Title: Whole-cell proteome of the human CAL33 tongue squamous carcinoma line [1-452 of 8606]

CAL33 is a human cell line derived from squamous cell carcinoma of the tongue. Whole cells were lysed under denaturing conditions and digested, and the peptides were measured by label-free data-independent acquisition mass spectrometry. The line was one of several used to compare cellular protein levels with the repertoire of NEDD8-activated cullin–RING ubiquitin ligases.

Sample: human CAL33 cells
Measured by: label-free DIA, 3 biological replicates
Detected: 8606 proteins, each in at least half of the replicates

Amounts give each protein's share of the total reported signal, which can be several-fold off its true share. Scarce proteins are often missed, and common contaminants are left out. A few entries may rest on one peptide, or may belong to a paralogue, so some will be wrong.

1. KRT18 (Keratin, type I cytoskeletal 18) [3.5%]
2. ACTG1 (Actin, cytoplasmic 2) [3.2%]
3. H2AC18 (Histone H2A type 2-A) [2%]
4. GAPDH (Glyceraldehyde-3-phosphate dehydrogenase) [1.8%]
5. EEF1A1 (Elongation factor 1-alpha 1) [1.5%]
6. H2BC12/H2BC12L/H2BC5/… (Histone H2B type 1-K) [1%]
7. H4C1 (Histone H4) [1%]
8. PPIA (Peptidyl-prolyl cis-trans isomerase A) [0.81%]
9. TUBB4B (Tubulin beta-4B chain) [0.77%]
10. ENO1 (Alpha-enolase) [0.72%]
11. TUBA1B (Tubulin alpha-1B chain) [0.71%]
12. HSPB1 (Heat shock protein beta-1) [0.69%]
13. RPS27A (Ubiquitin-ribosomal protein eS31 fusion protein) [0.67%]
14. HSPA8 (Heat shock cognate 71 kDa protein) [0.66%]
15. SFN (14-3-3 protein sigma) [0.64%]
16. ALDOA (Fructose-bisphosphate aldolase A) [0.58%]
17. YWHAZ (14-3-3 protein zeta/delta) [0.57%]
18. H1-4 (Histone H1.4) [0.54%]
19. HSP90AB1 (Heat shock protein HSP 90-beta) [0.51%]
20. HNRNPA2B1 (Heterogeneous nuclear ribonucleoproteins A2/B1) [0.42%]
21. H2BC20P/H2BC19P (Putative histone H2B type 2-C) [0.39%]
22. ANXA2 (Annexin A2) [0.39%]
23. PKM (Pyruvate kinase PKM) [0.37%]
24. HSPE1 (10 kDa heat shock protein, mitochondrial) [0.37%]
25. GSTP1 (Glutathione S-transferase P) [0.36%]
26. H3-3A (Histone H3.3) [0.35%]
27. HSP90AA1 (Heat shock protein HSP 90-alpha) [0.35%]
28. SLC3A2 (4F2 cell-surface antigen heavy chain) [0.34%]
29. LDHA (L-lactate dehydrogenase A chain) [0.33%]
30. RDX (Radixin) [0.33%]
31. PFN1 (Profilin-1) [0.32%]
32. PRDX1 (Peroxiredoxin-1) [0.31%]
33. S100A10 (Protein S100-A10) [0.3%]
34. VAPB (Vesicle-associated membrane protein-associated protein B/C) [0.29%]
35. EIF5A (Eukaryotic translation initiation factor 5A-1) [0.29%]
36. H1-1 (Histone H1.1) [0.28%]
37. TUBB (Tubulin beta chain) [0.28%]
38. TUBB3 (Tubulin beta-3 chain) [0.27%]
39. HSPD1 (60 kDa heat shock protein, mitochondrial) [0.27%]
40. ANXA1 (Annexin A1) [0.25%]
41. HSPA5 (Endoplasmic reticulum chaperone BiP) [0.25%]
42. HNRNPA1 (Heterogeneous nuclear ribonucleoprotein A1) [0.24%]
43. HNRNPK (Heterogeneous nuclear ribonucleoprotein K) [0.24%]
44. EEF2 (Elongation factor 2) [0.24%]
45. SLC25A6 (ADP/ATP translocase 3) [0.24%]
46. MIF (Macrophage migration inhibitory factor) [0.23%]
47. TPI1 (Triosephosphate isomerase) [0.23%]
48. NCL (Nucleolin) [0.22%]
49. BAIAP2 (BAR/IMD domain-containing adapter protein 2) [0.22%]
50. RAN (GTP-binding nuclear protein Ran) [0.21%]
51. NPM1 (Nucleophosmin) [0.21%]
52. TAGLN2 (Transgelin-2) [0.21%]
53. BGN (Biglycan) [0.21%]
54. LDHB (L-lactate dehydrogenase B chain) [0.21%]
55. RPLP2 (Large ribosomal subunit protein P2) [0.21%]
56. TXN (Thioredoxin) [0.21%]
57. PDIA3 (Protein disulfide-isomerase A3) [0.2%]
58. ANXA5 (Annexin A5) [0.2%]
59. HSPA1A/HSPA1B (Heat shock 70 kDa protein 1A) [0.2%]
60. SLC7A5 (Large neutral amino acids transporter small subunit 1) [0.19%]
61. DDX39B (Spliceosome RNA helicase DDX39B) [0.19%]
62. ATP5F1B (ATP synthase F(1) complex subunit beta, mitochondrial) [0.18%]
63. MYH9 (Myosin-9) [0.18%]
64. LMNA (Prelamin-A/C) [0.18%]
65. S100A11 (Protein S100-A11) [0.18%]
66. TUBAL3 (Tubulin alpha chain-like 3) [0.18%]
67. RPL12 (Large ribosomal subunit protein uL11) [0.17%]
68. HNRNPC (Heterogeneous nuclear ribonucleoproteins C1/C2) [0.17%]
69. MYL6 (Myosin light polypeptide 6) [0.17%]
70. FLNA (Filamin-A) [0.17%]
71. LGALS1 (Galectin-1) [0.17%]
72. CFL1 (Cofilin-1) [0.17%]
73. ATP1A1 (Sodium/potassium-transporting ATPase subunit alpha-1) [0.17%]
74. RPS4Y1 (Small ribosomal subunit protein eS4, Y isoform 1) [0.17%]
75. HSP90B1 (Endoplasmin) [0.16%]
76. CALM1/CALM2/CALM3 (Calmodulin-1) [0.16%]
77. TUBB6 (Tubulin beta-6 chain) [0.16%]
78. RPS9 (Small ribosomal subunit protein uS4) [0.16%]
79. PGAM1 (Phosphoglycerate mutase 1) [0.16%]
80. HNRNPH1 (Heterogeneous nuclear ribonucleoprotein H) [0.16%]
81. HNRNPD (Heterogeneous nuclear ribonucleoprotein D0) [0.15%]
82. RPSA (Small ribosomal subunit protein uS2) [0.15%]
83. ATAD2 (ATPase family AAA domain-containing protein 2) [0.15%]
84. NME2 (Nucleoside diphosphate kinase B) [0.15%]
85. RPS14 (Small ribosomal subunit protein uS11) [0.15%]
86. RPS20 (Small ribosomal subunit protein uS10) [0.15%]
87. ACTN1 (Alpha-actinin-1) [0.15%]
88. CSE1L (Exportin-2) [0.15%]
89. TMSB10 (Thymosin beta-10) [0.14%]
90. EEF1D (Elongation factor 1-delta) [0.14%]
91. RPS10-NUDT3 (RPS10-NUDT3 readthrough) [0.14%]
92. PRDX5 (Peroxiredoxin-5, mitochondrial) [0.14%]
93. RPS3A (Small ribosomal subunit protein eS1) [0.14%]
94. RPS13 (Small ribosomal subunit protein uS15) [0.14%]
95. RPS18 (Small ribosomal subunit protein uS13) [0.14%]
96. RPS19 (Small ribosomal subunit protein eS19) [0.14%]
97. EIF4A1 (Eukaryotic initiation factor 4A-I) [0.13%]
98. HSPA9 (Stress-70 protein, mitochondrial) [0.13%]
99. S100A6 (Protein S100-A6) [0.13%]
100. ACTN4 (Alpha-actinin-4) [0.13%]
101. YWHAE (14-3-3 protein epsilon) [0.13%]
102. RPL17 (Large ribosomal subunit protein uL22) [0.13%]
103. RPL8 (Large ribosomal subunit protein uL2) [0.13%]
104. EEF1A2 (Elongation factor 1-alpha 2) [0.13%]
105. TPM4 (Tropomyosin alpha-4 chain) [0.13%]
106. RPL27A (Large ribosomal subunit protein uL15) [0.13%]
107. GOLM1 (Golgi membrane protein 1) [0.12%]
108. SET (Protein SET) [0.12%]
109. MACROH2A1 (Core histone macro-H2A.1) [0.12%]
110. RPS12 (Small ribosomal subunit protein eS12) [0.12%]
111. ATP5F1A (ATP synthase F(1) complex subunit alpha, mitochondrial) [0.12%]
112. SYNCRIP (Heterogeneous nuclear ribonucleoprotein Q) [0.12%]
113. RPL7A (Large ribosomal subunit protein eL8) [0.12%]
114. RPS25 (Small ribosomal subunit protein eS25) [0.12%]
115. RPL23 (Large ribosomal subunit protein uL14) [0.12%]
116. SOD1 (Superoxide dismutase [Cu-Zn]) [0.12%]
117. PGK1 (Phosphoglycerate kinase 1) [0.12%]
118. RPL4 (Large ribosomal subunit protein uL4) [0.11%]
119. AHCY (Adenosylhomocysteinase) [0.11%]
120. HNRNPU (Heterogeneous nuclear ribonucleoprotein U) [0.11%]
121. EFTUD2 (116 kDa U5 small nuclear ribonucleoprotein component) [0.11%]
122. EEF1G (Elongation factor 1-gamma) [0.11%]
123. PCNA (Proliferating cell nuclear antigen) [0.11%]
124. PPIB (Peptidyl-prolyl cis-trans isomerase B) [0.11%]
125. CALR (Calreticulin) [0.1%]
126. CLIC1 (Chloride intracellular channel protein 1) [0.1%]
127. P4HB (Protein disulfide-isomerase) [0.1%]
128. TKT (Transketolase) [0.1%]
129. GSTO1 (Glutathione S-transferase omega-1) [0.1%]
130. PCBP2 (Poly(rC)-binding protein 2) [0.1%]
131. RPL26 (Large ribosomal subunit protein uL24) [0.1%]
132. PEDS1-UBE2V1 (HCG2044781) [0.1%]
133. RB1 (Retinoblastoma-associated protein) [0.1%]
134. TXNDC17 (Thioredoxin domain-containing protein 17) [0.099%]
135. YWHAB (14-3-3 protein beta/alpha) [0.099%]
136. RPLP1 (Large ribosomal subunit protein P1) [0.099%]
137. PCYOX1 (Prenylcysteine oxidase 1) [0.098%]
138. DMTN (Dematin) [0.098%]
139. MDH2 (Malate dehydrogenase, mitochondrial) [0.098%]
140. RPS7 (Small ribosomal subunit protein eS7) [0.097%]
141. RPL3 (Large ribosomal subunit protein uL3) [0.096%]
142. TPT1 (Translationally-controlled tumor protein) [0.096%]
143. PTGES3 (Prostaglandin E synthase 3) [0.095%]
144. RPL13 (Large ribosomal subunit protein eL13) [0.094%]
145. ITGA6 (Integrin alpha-6) [0.093%]
146. REEP3 (Receptor expression-enhancing protein 3) [0.093%]
147. YBX3 (Y-box-binding protein 3) [0.093%]
148. YBX1 (Y-box-binding protein 1) [0.092%]
149. GNAI3 (Guanine nucleotide-binding protein G(i) subunit alpha-3) [0.092%]
150. RPS28 (Small ribosomal subunit protein eS28) [0.092%]
151. IDH1 (Isocitrate dehydrogenase [NADP] cytoplasmic) [0.092%]
152. PTBP1 (Polypyrimidine tract-binding protein 1) [0.091%]
153. SRSF3 (Serine/arginine-rich splicing factor 3) [0.091%]
154. PGD (6-phosphogluconate dehydrogenase, decarboxylating) [0.091%]
155. RPLP0 (Large ribosomal subunit protein uL10) [0.09%]
156. RPS4X (Small ribosomal subunit protein eS4, X isoform) [0.089%]
157. GTF3C4 (General transcription factor 3C polypeptide 4) [0.089%]
158. CCNB1 (G2/mitotic-specific cyclin-B1) [0.089%]
159. CANX (Calnexin) [0.089%]
160. SPRY1 (Protein sprouty homolog 1) [0.089%]
161. RPS6 (Small ribosomal subunit protein eS6) [0.088%]
162. RPL10A (Large ribosomal subunit protein uL1) [0.088%]
163. RPL14 (Large ribosomal subunit protein eL14) [0.088%]
164. MDH1 (Malate dehydrogenase, cytoplasmic) [0.088%]
165. RACK1 (Small ribosomal subunit protein RACK1) [0.088%]
166. PLEC (Plectin) [0.087%]
167. CCT8 (T-complex protein 1 subunit theta) [0.085%]
168. PABPC1 (Polyadenylate-binding protein 1) [0.084%]
169. YWHAQ (14-3-3 protein theta) [0.082%]
170. hCG_1984214 (HCG1984214, isoform CRA_a) [0.082%]
171. G3BP1 (Ras GTPase-activating protein-binding protein 1) [0.082%]
172. SUMO3 (Small ubiquitin-related modifier 3) [0.082%]
173. CCT3 (T-complex protein 1 subunit gamma) [0.082%]
174. DDT (D-dopachrome decarboxylase) [0.081%]
175. RPL38 (Large ribosomal subunit protein eL38) [0.081%]
176. RPS2 (Small ribosomal subunit protein uS5) [0.08%]
177. TUFM (Elongation factor Tu, mitochondrial) [0.08%]
178. RPL19 (Large ribosomal subunit protein eL19) [0.08%]
179. ETFA (Electron transfer flavoprotein subunit alpha, mitochondrial) [0.079%]
180. TPM3 (Tropomyosin alpha-3 chain) [0.079%]
181. PHB1 (Prohibitin 1) [0.079%]
182. GPI (Glucose-6-phosphate isomerase) [0.079%]
183. PPIF (Peptidyl-prolyl cis-trans isomerase F, mitochondrial) [0.079%]
184. HNRNPAB (Heterogeneous nuclear ribonucleoprotein A/B) [0.078%]
185. EIF3B (Eukaryotic translation initiation factor 3 subunit B) [0.078%]
186. RPL15 (Large ribosomal subunit protein eL15) [0.078%]
187. DHX9 (ATP-dependent RNA helicase A) [0.077%]
188. RPS5 (Small ribosomal subunit protein uS7) [0.077%]
189. CCT2 (T-complex protein 1 subunit beta) [0.077%]
190. TPD52L2 (Tumor protein D54) [0.077%]
191. TRIM4 (E3 ubiquitin-protein ligase TRIM4) [0.077%]
192. PRDX3 (Thioredoxin-dependent peroxide reductase, mitochondrial) [0.077%]
193. PRKCSH (Glucosidase 2 subunit beta) [0.077%]
194. GDI2 (Rab GDP dissociation inhibitor beta) [0.076%]
195. RPL7 (Large ribosomal subunit protein uL30) [0.075%]
196. RPL18 (Large ribosomal subunit protein eL18) [0.075%]
197. NIBAN1 (Protein Niban 1) [0.075%]
198. SRSF1 (Serine/arginine-rich splicing factor 1) [0.075%]
199. EEF1B2 (Elongation factor 1-beta) [0.075%]
200. VAPA (Vesicle-associated membrane protein-associated protein A) [0.074%]
201. ANP32B (Acidic leucine-rich nuclear phosphoprotein 32 family member B) [0.074%]
202. KHSRP (Far upstream element-binding protein 2) [0.073%]
203. PRKDC (DNA-dependent protein kinase catalytic subunit) [0.072%]
204. UBE2I (SUMO-conjugating enzyme UBC9) [0.072%]
205. EZR (Ezrin) [0.072%]
206. TRIM28 (Transcription intermediary factor 1-beta) [0.072%]
207. TAF15 (TATA-binding protein-associated factor 2N) [0.071%]
208. CNTRL (Centriolin) [0.071%]
209. RPL6 (Large ribosomal subunit protein eL6) [0.071%]
210. ATP2A2 (Sarcoplasmic/endoplasmic reticulum calcium ATPase 2) [0.071%]
211. CTSD (Cathepsin D) [0.07%]
212. UBE2N (Ubiquitin-conjugating enzyme E2 N) [0.07%]
213. RPS8 (Small ribosomal subunit protein eS8) [0.07%]
214. RPS11 (Small ribosomal subunit protein uS17) [0.07%]
215. PA2G4 (Proliferation-associated protein 2G4) [0.07%]
216. CNN2 (Calponin-2) [0.07%]
217. RPN1 (Dolichyl-diphosphooligosaccharide--protein glycosyltransferase subunit 1) [0.069%]
218. H3-7 (Histone H3-7) [0.069%]
219. PDIA6 (Protein disulfide-isomerase A6) [0.069%]
220. S100A13 (Protein S100-A13) [0.069%]
221. PYGB (Glycogen phosphorylase, brain form) [0.069%]
222. ARF1 (ADP-ribosylation factor 1) [0.068%]
223. ILF3 (Interleukin enhancer-binding factor 3) [0.068%]
224. RPL22 (Large ribosomal subunit protein eL22) [0.068%]
225. JPT2 (Jupiter microtubule associated homolog 2) [0.068%]
226. VDAC2 (Non-selective voltage-gated ion channel VDAC2) [0.067%]
227. CSTB (Cystatin-B) [0.067%]
228. PCBP1 (Poly(rC)-binding protein 1) [0.067%]
229. HDGF (Hepatoma-derived growth factor) [0.067%]
230. VCP (Transitional endoplasmic reticulum ATPase) [0.067%]
231. SNU13 (Ribonucloprotein) [0.067%]
232. HMGB1 (High mobility group protein B1) [0.066%]
233. G3BP2 (Ras GTPase-activating protein-binding protein 2) [0.066%]
234. RPL5 (Large ribosomal subunit protein uL18) [0.066%]
235. RPS21 (Small ribosomal subunit protein eS21) [0.066%]
236. RPS15A (Small ribosomal subunit protein uS8) [0.066%]
237. FLNB (Filamin-B) [0.066%]
238. FUBP1 (Far upstream element-binding protein 1) [0.066%]
239. GCN1 (Stalled ribosome sensor GCN1) [0.065%]
240. XRCC6 (X-ray repair cross-complementing protein 6) [0.065%]
241. RPS3 (Small ribosomal subunit protein uS3) [0.065%]
242. C1QBP (Complement component 1 Q subcomponent-binding protein, mitochondrial) [0.064%]
243. PRDX6 (Peroxiredoxin-6) [0.064%]
244. RPL18A (Large ribosomal subunit protein eL20) [0.064%]
245. RCC1 (Regulator of chromosome condensation) [0.063%]
246. S100A2 (Protein S100-A2) [0.063%]
247. KRT8 (Keratin, type II cytoskeletal 8) [0.063%]
248. S100A14 (Protein S100-A14) [0.063%]
249. EIF4B (Eukaryotic translation initiation factor 4B) [0.062%]
250. MAT2A (S-adenosylmethionine synthase isoform type-2) [0.062%]
251. NACA (Nascent polypeptide-associated complex subunit alpha, muscle-specific form) [0.062%]
252. HAS1 (Hyaluronan synthase 1) [0.062%]
253. CCT7 (T-complex protein 1 subunit eta) [0.061%]
254. PSMB1 (Proteasome subunit beta type-1) [0.061%]
255. RPL9 (Large ribosomal subunit protein uL6) [0.061%]
256. RPL11 (Large ribosomal subunit protein uL5) [0.061%]
257. RPL30 (Large ribosomal subunit protein eL30) [0.061%]
258. TUBA1C (Tubulin alpha-1C chain) [0.061%]
259. AVL9 (Late secretory pathway protein AVL9 homolog) [0.061%]
260. RPL24 (Large ribosomal subunit protein eL24) [0.061%]
261. RPS16 (Small ribosomal subunit protein uS9) [0.061%]
262. RAB7A (Ras-related protein Rab-7a) [0.06%]
263. RPL35 (Large ribosomal subunit protein uL29) [0.06%]
264. RPL31 (Large ribosomal subunit protein eL31) [0.06%]
265. EIF4A2 (Eukaryotic initiation factor 4A-II) [0.06%]
266. DDX21 (Nucleolar RNA helicase 2) [0.06%]
267. RPL21 (Large ribosomal subunit protein eL21) [0.06%]
268. CCT4 (T-complex protein 1 subunit delta) [0.06%]
269. TUBB8 (Tubulin beta-8 chain) [0.06%]
270. SND1 (Staphylococcal nuclease domain-containing protein 1) [0.059%]
271. DDX5 (Probable ATP-dependent RNA helicase DDX5) [0.059%]
272. NIBAN2 (Protein Niban 2) [0.059%]
273. SLC25A5 (ADP/ATP translocase 2) [0.059%]
274. BOLA2 (BolA-like protein 2) [0.058%]
275. EPPK1 (Epiplakin) [0.058%]
276. VCL (Vinculin) [0.058%]
277. GLUD1 (Glutamate dehydrogenase 1, mitochondrial) [0.058%]
278. MT2A (Metallothionein-2) [0.058%]
279. CTNNA1 (Catenin alpha-1) [0.057%]
280. CAPZA2 (F-actin-capping protein subunit alpha-2) [0.056%]
281. PPP1CA (Serine/threonine-protein phosphatase PP1-alpha catalytic subunit) [0.056%]
282. STIP1 (Stress-induced-phosphoprotein 1) [0.056%]
283. EIF3G (Eukaryotic translation initiation factor 3 subunit G) [0.056%]
284. LMNB2 (Lamin-B2) [0.056%]
285. HSPA4 (Heat shock 70 kDa protein 4) [0.056%]
286. RBM25 (RNA-binding protein 25) [0.056%]
287. RPS27 (Small ribosomal subunit protein eS27) [0.056%]
288. HNRNPF (Heterogeneous nuclear ribonucleoprotein F) [0.056%]
289. SERBP1 (SERPINE1 mRNA-binding protein 1) [0.056%]
290. PARK7 (Parkinson disease protein 7) [0.055%]
291. DSG3 (Desmoglein-3) [0.055%]
292. HSPH1 (Heat shock protein 105 kDa) [0.055%]
293. YWHAG (14-3-3 protein gamma) [0.055%]
294. PPA1 (Inorganic pyrophosphatase) [0.054%]
295. SFPQ (Splicing factor, proline- and glutamine-rich) [0.054%]
296. PALLD (Palladin) [0.054%]
297. FABP5 (Fatty acid-binding protein 5) [0.054%]
298. HNRNPL (Heterogeneous nuclear ribonucleoprotein L) [0.054%]
299. ALYREF (THO complex subunit 4) [0.054%]
300. LRRC59 (Leucine-rich repeat-containing protein 59) [0.053%]
301. CAPZA1 (F-actin-capping protein subunit alpha-1) [0.053%]
302. PPP2CB (Serine/threonine-protein phosphatase 2A catalytic subunit beta isoform) [0.053%]
303. PSMA7 (Proteasome subunit alpha type-7) [0.053%]
304. ANP32A (Acidic leucine-rich nuclear phosphoprotein 32 family member A) [0.053%]
305. ETFB (Electron transfer flavoprotein subunit beta) [0.053%]
306. RPL23A (Large ribosomal subunit protein uL23) [0.053%]
307. EIF3C (Eukaryotic translation initiation factor 3 subunit C) [0.052%]
308. FSCN1 (Fascin) [0.052%]
309. EIF3E (Eukaryotic translation initiation factor 3 subunit E) [0.052%]
310. DDX17 (Probable ATP-dependent RNA helicase DDX17) [0.052%]
311. TMPO (Lamina-associated polypeptide 2, isoforms beta/gamma) [0.052%]
312. TUBA4A (Tubulin alpha-4A chain) [0.051%]
313. EIF4H (Eukaryotic translation initiation factor 4H) [0.051%]
314. SHMT2 (Serine hydroxymethyltransferase, mitochondrial) [0.051%]
315. TFRC (Transferrin receptor protein 1) [0.051%]
316. HNRNPA0 (Heterogeneous nuclear ribonucleoprotein A0) [0.051%]
317. NAP1L1 (Nucleosome assembly protein 1-like 1) [0.051%]
318. NME1 (Nucleoside diphosphate kinase A) [0.051%]
319. H2AZ1/H2AZ2 (Histone H2A.Z) [0.051%]
320. BANF1 (Barrier-to-autointegration factor) [0.05%]
321. UBE2L3 (Ubiquitin-conjugating enzyme E2 L3) [0.05%]
322. RAB11B (Ras-related protein Rab-11B) [0.05%]
323. CPNE3 (Copine-3) [0.05%]
324. RANGAP1 (Ran GTPase-activating protein 1) [0.05%]
325. IMUP (Immortalization up-regulated protein) [0.05%]
326. HNRNPM (Heterogeneous nuclear ribonucleoprotein M) [0.05%]
327. VDAC1 (Non-selective voltage-gated ion channel VDAC1) [0.05%]
328. MYL12B (Myosin regulatory light chain 12B) [0.049%]
329. ATP1B3 (Sodium/potassium-transporting ATPase subunit beta-3) [0.049%]
330. PSMC1 (26S proteasome regulatory subunit 4) [0.049%]
331. PSMB6 (Proteasome subunit beta type-6) [0.049%]
332. EIF4G1 (Eukaryotic translation initiation factor 4 gamma 1) [0.049%]
333. RPS23 (Small ribosomal subunit protein uS12) [0.049%]
334. RNH1 (Ribonuclease inhibitor) [0.049%]
335. RPL28 (Large ribosomal subunit protein eL28) [0.048%]
336. HMGA1 (High mobility group protein HMG-I/HMG-Y) [0.048%]
337. RBBP7 (Histone-binding protein RBBP7) [0.048%]
338. PSMC2 (26S proteasome regulatory subunit 7) [0.048%]
339. RPL10 (Large ribosomal subunit protein uL16) [0.048%]
340. DEK (Protein DEK) [0.048%]
341. XRCC5 (X-ray repair cross-complementing protein 5) [0.048%]
342. GSPT1 (Eukaryotic peptide chain release factor GTP-binding subunit ERF3A) [0.048%]
343. TRA2B (Transformer-2 protein homolog beta) [0.048%]
344. U2AF2 (Splicing factor U2AF 65 kDa subunit) [0.048%]
345. RPL29 (Large ribosomal subunit protein eL29) [0.048%]
346. EIF3A (Eukaryotic translation initiation factor 3 subunit A) [0.048%]
347. FKBP1A (Peptidyl-prolyl cis-trans isomerase FKBP1A) [0.047%]
348. RPL13A (Large ribosomal subunit protein uL13) [0.047%]
349. PSMA4 (Proteasome subunit alpha type-4) [0.047%]
350. RPS24 (Small ribosomal subunit protein eS24) [0.047%]
351. GARS1 (Glycine--tRNA ligase) [0.047%]
352. FASN (Fatty acid synthase) [0.047%]
353. RPS17 (Small ribosomal subunit protein eS17) [0.046%]
354. PHB2 (Prohibitin-2) [0.046%]
355. SRSF6 (Serine/arginine-rich splicing factor 6) [0.046%]
356. CCT6A (T-complex protein 1 subunit zeta) [0.046%]
357. RUVBL1 (RuvB-like 1) [0.046%]
358. TMEM104 (Transmembrane protein 104) [0.046%]
359. ALDH2 (Aldehyde dehydrogenase, mitochondrial) [0.046%]
360. ST14 (Suppressor of tumorigenicity 14 protein) [0.046%]
361. GOT2 (Aspartate aminotransferase, mitochondrial) [0.046%]
362. EIF3F (Eukaryotic translation initiation factor 3 subunit F) [0.046%]
363. PHGDH (D-3-phosphoglycerate dehydrogenase) [0.046%]
364. SYPL1 (Synaptophysin-like protein 1) [0.046%]
365. ST13 (Hsc70-interacting protein) [0.045%]
366. IPO5 (Importin-5) [0.045%]
367. PSME1 (Proteasome activator complex subunit 1) [0.045%]
368. DYNC1H1 (Cytoplasmic dynein 1 heavy chain 1) [0.045%]
369. PRDX2 (Peroxiredoxin-2) [0.045%]
370. PSMA5 (Proteasome subunit alpha type-5) [0.045%]
371. WARS1 (Tryptophan--tRNA ligase, cytoplasmic) [0.045%]
372. CBX3 (Chromobox protein homolog 3) [0.045%]
373. BAG3 (BAG family molecular chaperone regulator 3) [0.045%]
374. PAICS (Bifunctional phosphoribosylaminoimidazole carboxylase/phosphoribosylaminoimidazole succinocarboxamide synthetase) [0.044%]
375. NAP1L4 (Nucleosome assembly protein 1-like 4) [0.044%]
376. HYOU1 (Hypoxia up-regulated protein 1) [0.044%]
377. TRAP1 (Heat shock protein 75 kDa, mitochondrial) [0.044%]
378. HNRNPA3 (Heterogeneous nuclear ribonucleoprotein A3) [0.044%]
379. DDX3X (ATP-dependent RNA helicase DDX3X) [0.044%]
380. GLO1 (Lactoylglutathione lyase) [0.044%]
381. RUVBL2 (RuvB-like 2) [0.043%]
382. EIF2S3 (Eukaryotic translation initiation factor 2 subunit 3) [0.043%]
383. COX5A (Cytochrome c oxidase subunit 5A, mitochondrial) [0.043%]
384. NONO (Non-POU domain-containing octamer-binding protein) [0.043%]
385. UBQLN1 (Ubiquilin-1) [0.043%]
386. TCP1 (T-complex protein 1 subunit alpha) [0.043%]
387. PPP2R1A (Serine/threonine-protein phosphatase 2A 65 kDa regulatory subunit A alpha isoform) [0.043%]
388. SRSF2 (Serine/arginine-rich splicing factor 2) [0.042%]
389. RAB5C (Ras-related protein Rab-5C) [0.042%]
390. HADHB (Trifunctional enzyme subunit beta, mitochondrial) [0.042%]
391. DIAPH1 (Protein diaphanous homolog 1) [0.042%]
392. PSAT1 (Phosphoserine aminotransferase) [0.042%]
393. GART (Trifunctional purine biosynthetic protein adenosine-3) [0.042%]
394. SRSF11 (Serine/arginine-rich splicing factor 11) [0.042%]
395. OAT (Ornithine aminotransferase, mitochondrial) [0.042%]
396. RPS10 (Small ribosomal subunit protein eS10) [0.041%]
397. IMPDH2 (Inosine-5'-monophosphate dehydrogenase 2) [0.041%]
398. EIF1 (Eukaryotic translation initiation factor 1) [0.041%]
399. GOT1 (Aspartate aminotransferase, cytoplasmic) [0.041%]
400. S100A16 (Protein S100-A16) [0.041%]
401. PTMA (Prothymosin alpha) [0.041%]
402. RSL1D1 (Ribosomal L1 domain-containing protein 1) [0.041%]
403. KPNB1 (Importin subunit beta-1) [0.041%]
404. RPL27 (Large ribosomal subunit protein eL27) [0.041%]
405. BTF3 (Transcription factor BTF3) [0.041%]
406. TOP1 (DNA topoisomerase 1) [0.041%]
407. BLVRA (Biliverdin reductase A) [0.04%]
408. ELOB (Elongin-B) [0.04%]
409. DYNLL1 (Dynein light chain 1, cytoplasmic) [0.04%]
410. LRPPRC (Leucine-rich PPR motif-containing protein, mitochondrial) [0.04%]
411. JUP (Junction plakoglobin) [0.04%]
412. IQGAP1 (Ras GTPase-activating-like protein IQGAP1) [0.04%]
413. CYB5B (Cytochrome b5 type B) [0.04%]
414. SLIRP (SRA stem-loop-interacting RNA-binding protein, mitochondrial) [0.04%]
415. SLC25A3 (Solute carrier family 25 member 3) [0.04%]
416. SRSF7 (Serine/arginine-rich splicing factor 7) [0.04%]
417. CAPN1 (Calpain-1 catalytic subunit) [0.04%]
418. SSR1 (Translocon-associated protein subunit alpha) [0.04%]
419. RAD23B (UV excision repair protein RAD23 homolog B) [0.04%]
420. UQCRFS1 (Cytochrome b-c1 complex subunit Rieske, mitochondrial) [0.039%]
421. PEBP1 (Phosphatidylethanolamine-binding protein 1) [0.039%]
422. RPS27L (Ribosomal protein eS27-like) [0.039%]
423. PSMA3 (Proteasome subunit alpha type-3) [0.039%]
424. LGALS3 (Galectin-3) [0.039%]
425. DDOST (Dolichyl-diphosphooligosaccharide--protein glycosyltransferase 48 kDa subunit) [0.039%]
426. GANAB (Neutral alpha-glucosidase AB) [0.039%]
427. HNRNPH3 (Heterogeneous nuclear ribonucleoprotein H3) [0.039%]
428. CAPZB (F-actin-capping protein subunit beta) [0.039%]
429. CCT5 (T-complex protein 1 subunit epsilon) [0.039%]
430. RPN2 (Dolichyl-diphosphooligosaccharide--protein glycosyltransferase subunit 2) [0.039%]
431. NSFL1C (NSFL1 cofactor p47) [0.038%]
432. RPL35A (Large ribosomal subunit protein eL33) [0.038%]
433. OLA1 (Obg-like ATPase 1) [0.038%]
434. STOML2 (Stomatin-like protein 2, mitochondrial) [0.038%]
435. SKP1 (S-phase kinase-associated protein 1) [0.038%]
436. HNRNPDL (Heterogeneous nuclear ribonucleoprotein D-like) [0.038%]
437. G6PD (Glucose-6-phosphate 1-dehydrogenase) [0.038%]
438. SRRM2 (Serine/arginine repetitive matrix protein 2) [0.038%]
439. RCC2 (Protein RCC2) [0.038%]
440. UQCRC1 (Cytochrome b-c1 complex subunit 1, mitochondrial) [0.038%]
441. RANBP1 (Ran-specific GTPase-activating protein) [0.038%]
442. COX4I1 (Cytochrome c oxidase subunit 4 isoform 1, mitochondrial) [0.038%]
443. RPL32 (Large ribosomal subunit protein eL32) [0.038%]
444. SNRPA1 (U2 small nuclear ribonucleoprotein A') [0.037%]
445. BBS9 (Protein PTHB1) [0.037%]
446. HNRNPR (Heterogeneous nuclear ribonucleoprotein R) [0.037%]
447. LASP1 (LIM and SH3 domain protein 1) [0.037%]
448. CLTC (Clathrin heavy chain 1) [0.037%]
449. PSMD2 (26S proteasome non-ATPase regulatory subunit 2) [0.037%]
450. MARCKS (Myristoylated alanine-rich C-kinase substrate) [0.037%]
451. SQOR (Sulfide:quinone oxidoreductase, mitochondrial) [0.037%]
452. HSD17B10 (3-hydroxyacyl-CoA dehydrogenase type-2) [0.037%]

Keratin 18 is the top protein, and 14-3-3 sigma (stratifin), annexins A1 and A2, S100-A10 and HSPB1 rank high, which fits an epithelial carcinoma. Glycolytic enzymes and glutathione S-transferase P are also prominent.